Title: PE 36:5

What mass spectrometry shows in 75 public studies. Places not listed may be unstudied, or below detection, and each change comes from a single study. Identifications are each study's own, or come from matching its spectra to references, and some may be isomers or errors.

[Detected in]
* liver (Mus musculus) | 11 studies
* blood plasma (Homo sapiens) | 9 studies
* blood serum (Homo sapiens) | 3 studies
* kidney (Mus musculus) | 3 studies
* skeletal muscle (Mus musculus) | 3 studies
* retina (Mus musculus) | 3 studies
* sciatic nerve (Mus musculus) | 3 studies
* blood plasma (Mus musculus) | 3 studies
* cerebral cortex (Mus musculus) | 3 studies
* head (Drosophila melanogaster) | 2 studies
* Huh-7 Lok cells (Homo sapiens) | 2 studies
* brain (Mus musculus) | 2 studies
* blood serum (Mus musculus) | 2 studies
* basal ganglia (Mus musculus) | 2 studies
* cerebellum (Mus musculus) | 2 studies
* hippocampus (Mus musculus) | 2 studies
* hypothalamus (Mus musculus) | 2 studies
* medulla (Mus musculus) | 2 studies
* midbrain (Mus musculus) | 2 studies
* olfactory bulb (Mus musculus) | 2 studies
* pons (Mus musculus) | 2 studies
* thalamus (Mus musculus) | 2 studies
* lung airways (Mus musculus) | 2 studies
* blood plasma (Rattus norvegicus) | 2 studies
* cultured cells (Trypanosoma brucei brucei) | 2 studies
* eggs (Aedes albopictus) | 1 study
* shoot (Arabidopsis thaliana) | 1 study
* leaf (Arabidopsis thaliana) | 1 study
* root (Arabidopsis thaliana) | 1 study
* fruit (Fragaria x ananassa) | 1 study
* whole body (Haemonchus contortus) | 1 study
* HEK293 cells (Homo sapiens) | 1 study
* SKOV3IP1 cells (Homo sapiens) | 1 study
* white adipose tissue (Homo sapiens) | 1 study
* Huh7 cells (Homo sapiens) | 1 study
* subcutaneous adipose tissue (Homo sapiens) | 1 study
* GSC 8-11 cells (Homo sapiens) | 1 study
* pancreatic cyst fluid (Homo sapiens) | 1 study
* skeletal muscle (Homo sapiens) | 1 study
* muscle (Homo sapiens) | 1 study
* BT-549 cells (Homo sapiens) | 1 study
* prostate (Homo sapiens) | 1 study
* 22Rv1 cells (Homo sapiens) | 1 study
* hepatocytes (Homo sapiens) | 1 study
* HCT116 cells (Homo sapiens) | 1 study
* umbilical cord blood plasma (Homo sapiens) | 1 study
* cord blood plasma (Homo sapiens) | 1 study
* brain organoids (Homo sapiens) | 1 study
* frontal cortex (Homo sapiens) | 1 study
* A549 cells (Homo sapiens) | 1 study
* leaf (Lactuca sativa) | 1 study
* C2C12 cells (Mus musculus) | 1 study
* adrenal gland (Mus musculus) | 1 study
* brown adipose tissue (Mus musculus) | 1 study
* ear skin (Mus musculus) | 1 study
* eye (Mus musculus) | 1 study
* feces (Mus musculus) | 1 study
* small intestine (Mus musculus) | 1 study
* testis (Mus musculus) | 1 study
* white adipose tissue (Mus musculus) | 1 study
* dorsal root ganglion (Mus musculus) | 1 study
* epididymal adipose tissue (Mus musculus) | 1 study
* CH12 cells (Mus musculus) | 1 study
* spinal cord (Mus musculus) | 1 study
* lung (Mus musculus) | 1 study
* leaf (Ocimum basilicum) | 1 study
* supraspinatus muscle (Rattus norvegicus) | 1 study
* distal colon (Rattus norvegicus) | 1 study
* colon (Rattus norvegicus) | 1 study
* intestinal neoplasm (Rattus norvegicus) | 1 study
* blood serum (Rattus norvegicus) | 1 study
* hippocampus (Rattus norvegicus) | 1 study
* gastrocnemius muscle (Rattus norvegicus) | 1 study
* heart (Rattus norvegicus) | 1 study
* kidney (Rattus norvegicus) | 1 study
* lung (Rattus norvegicus) | 1 study
* liver (Rattus norvegicus) | 1 study
* fruit (Solanum lycopersicum) | 1 study

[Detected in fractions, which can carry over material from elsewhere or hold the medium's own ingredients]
* frontal cortex, extracellular vesicles (Homo sapiens) | 1 study
* skeletal muscle, mitochondria (Mus musculus) | 1 study
* gastrocnemius muscle, mitochondria (Rattus norvegicus) | 1 study

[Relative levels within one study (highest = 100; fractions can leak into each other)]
* Mus musculus: olfactory bulb 100, hypothalamus 79, thalamus 78, cerebellum 78, down to cerebral cortex 42

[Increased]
* db/db diabetic vs db/m control [blood plasma of mice]: 2x (n=5)
* diet reversal to 10% fat vs continued high-fat diet, at 24 weeks [blood plasma of male C57BL/6 mice]: 2.2x (n=8)
* diet reversal to 10% fat vs continued high-fat diet, both with streptozotocin, at 24 weeks [blood plasma of male C57BL/6 mice]: 2.2x (n=9)
* delivery vs first trimester [maternal blood plasma from pregnant women]: 1.8x (n=56)
* delivery vs first trimester [plasma of pregnant women]: 1.6x (n=44)
* trans vs cis unsaturated high-fat diet [blood plasma of Ldlr-/- mice fed a high-fat diet enriched in trans unsaturated fatty acids vs blood plasma of Ldlr-/- mice fed a high-fat diet enriched in cis unsaturated fatty acids]: 2.3x (n=10)
* deoxycholic acid in drinking water vs plain water, both on high-fat diet [serum of adult male C57BL/6 mice]: 1.5x (n=11)
* whole-body Gclc knockout vs wild type, both tamoxifen-treated [serum of adult mice]: 1.8x (n=4)
* Cre-positive (Myrf loss) vs Cre-negative, 6 weeks after tamoxifen [brain of Plp1-iCKO-Myrf mice]: 1.6x (n=3)
* eleostearic acid (25 µM, 8 h) vs vehicle, both with non-targeting siRNA [human BT-549 breast cancer cells]: 1.9x (n=3)
* eleostearic acid (25 µM, 8 h) vs vehicle, both with ACSL1 siRNA [human BT-549 breast cancer cells]: 2.5x (n=3)
* fish oil vs control [colon of rats]: 6.9x (n=3)
* fish oil vs no fish oil, both with AOM [colon of rats]: 2.5x (n=3)
* fish oil vs no fish oil, without tumor [distal colon of rats]: 2.9x (n=3)
* fish oil vs no fish oil, with tumor [distal colon of rats]: 2.9x (n=3)
* Fads2 knockout vs wild type [eye of 8-10 week old male C57BL/6J mice]: 2.6x (n=3)
* Fads2 knockout vs wild type [kidney of 8-10 week old male C57BL/6J mice]: 2.3x (n=3)
* Fads2 knockout vs wild type [liver of 8-10 week old male C57BL/6J mice]: 1.7x (n=3)
* intermittent fasting vs ad libitum feeding, in Tbx3 knockout mice [liver of adult mice]: 1.9x (n=3)
* Fads2 knockout vs wild type [skeletal muscle of 8-10 week old male C57BL/6J mice]: 2.5x (n=3)
* Cre-positive (Myrf loss) vs Cre-negative, 12 weeks after tamoxifen [spinal cord of Plp1-iCKO-Myrf mice]: 1.9x (n=5)
* Cre-positive (Myrf loss) vs Cre-negative, 18 weeks after tamoxifen [spinal cord of Plp1-iCKO-Myrf mice]: 2.4x (n=8)
* Cre-positive (Myrf loss) vs Cre-negative, 24 weeks after tamoxifen [spinal cord of Plp1-iCKO-Myrf mice]: 2.1x (n=3)
* 10 days after rotator cuff tear vs before tear [left supraspinatus muscle of rats]: 2.4x (n=5)
* 30 days after rotator cuff tear vs before tear [left supraspinatus muscle of rats]: 2.4x (n=5)
* 60 days after rotator cuff tear vs before tear [left supraspinatus muscle of rats]: 1.9x (n=5)

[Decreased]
* high-fat diet vs control diet, at 16 weeks [blood plasma of male C57BL/6 mice]: 2x (n=10)
* high-fat diet vs control diet, at 24 weeks [blood plasma of male C57BL/6 mice]: 1.9x (n=8)
* high-fat diet vs chow diet, both with plain water [serum of adult male C57BL/6 mice]: 2.6x (n=11)
* Fads2 knockout vs wild type [brain of 8-10 week old male C57BL/6J mice]: 3.1x (n=3)
* pSymA and pSymB double deletion vs wild type [intracellular metabolites of Sinorhizobium meliloti Rm2011 cells grown in M9 minimal medium with sucrose]: 1.7x (n=5)
* MMV688796 (0.5 µM, 5 h) vs DMSO [cultured bloodstream-form Trypanosoma brucei brucei strain 427 cells]: 1.5x (n=3)
* ovariectomy vs sham surgery, in females on a high-fat diet [gonadal white adipose tissue of female C57BL/6J mice fed a high-fat diet for 16 weeks]: 3.3x (n=6)
* infarct region 3 days after ischemia/reperfusion vs sham control [left ventricle heart tissue of mice]: 1.9x (n=6)
* high-fat diet vs control diet after lactation, control diet from mother and during lactation [liver of adult male C57BL/6JRcc mice]: 1.6x (n=3)
* heat stress (38 °C, 1 day) vs control (22 °C) [upper-ground parts of 17-day-old Arabidopsis thaliana Col-0 plants grown on agar plates]: 1.5x (n=3)
* aged (112 weeks) vs young (8 weeks) [femoral muscle of male C57BL/6J mice]: 2.7x (n=5)
* TLCD1 knockout vs wild type [human U2OS cells]: 3.6x (n=6)

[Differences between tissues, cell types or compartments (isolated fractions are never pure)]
* cord blood vs first trimester maternal plasma [Homo sapiens]: 3.1x lower (n=44)
* hippocampus vs cerebral cortex [brain regions of 92-week-old wild-type C57BL/6N mice]: 1.7x higher (n=16)
* olfactory bulb vs cerebral cortex [brain regions of 92-week-old wild-type C57BL/6N mice]: 2.2x higher (n=15)